## Proteins enriched in sorted phytochrome B photobodies from Arabidopsis thaliana leaves relative to nuclear extract

Phytochrome B is a red/far-red light photoreceptor. Once activated, it moves into the nucleus and gathers into membraneless nuclear bodies called photobodies. Nuclei were isolated from rosette leaves of phyB-9 mutant Arabidopsis expressing phytochrome B–GFP and broken open by sonication. The GFP-labelled photobodies were then isolated by fluorescence-activated particle sorting and compared with the nuclear extract before sorting.

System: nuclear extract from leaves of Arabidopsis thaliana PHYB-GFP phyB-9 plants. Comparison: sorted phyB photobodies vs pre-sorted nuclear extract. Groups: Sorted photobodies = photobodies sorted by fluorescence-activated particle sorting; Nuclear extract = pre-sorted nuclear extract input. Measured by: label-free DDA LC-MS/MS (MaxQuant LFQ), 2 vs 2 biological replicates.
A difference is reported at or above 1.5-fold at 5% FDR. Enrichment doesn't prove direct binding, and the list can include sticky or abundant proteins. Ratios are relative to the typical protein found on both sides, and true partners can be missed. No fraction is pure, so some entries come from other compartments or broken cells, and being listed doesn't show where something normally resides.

Of 226 proteins compared, 12 were enriched.

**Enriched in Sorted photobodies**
- PCHL – Protein PHOTOPERIODIC CONTROL OF HYPOCOTYL 1-LIKE | 95-fold, 2/2 agree
- PHYB – Phytochrome B | 71-fold, 2/2 agree
- PCH1 – Protein PHOTOPERIODIC CONTROL OF HYPOCOTYL 1 | 57-fold, 2/2 agree
- TZP – Zinc knuckle (CCHC-type) family protein | 50-fold, 2/2 agree
- PHYE – Phytochrome E | 49-fold, 2/2 agree
- COP1 – E3 ubiquitin-protein ligase COP1 | 40-fold, 2/2 agree
- At3g13670 – Casein kinase-like protein | 17-fold, 2/2 agree
- HSP70-2/HSP70-18 – Heat shock 70 kDa protein 2 | 6.7-fold, 2/2 agree
- ACT7 – Actin-7 | 4.9-fold, 2/2 agree
- HSP70-1 – Heat shock 70 kDa protein 1 | 3.4-fold, 2/2 agree
- CAT3 – Catalase-3 | 3-fold, 2/2 agree
- At1g48610 – Putative DNA-binding protein At1g48610 | 2.7-fold, 2/2 agree

The most strongly enriched proteins are phytochrome B itself and known partners or relatives: PCH1 and its paralogue PCHL, TZP, phytochrome E and the E3 ligase COP1. Enrichment after sorting does not by itself prove that a protein lives in the photobody. When expressed in protoplasts, HSP70-1 and HSP70-2 localized to photobodies but actin-7 did not, so actin may have co-sorted with the particles; catalase also needs independent confirmation of its localization.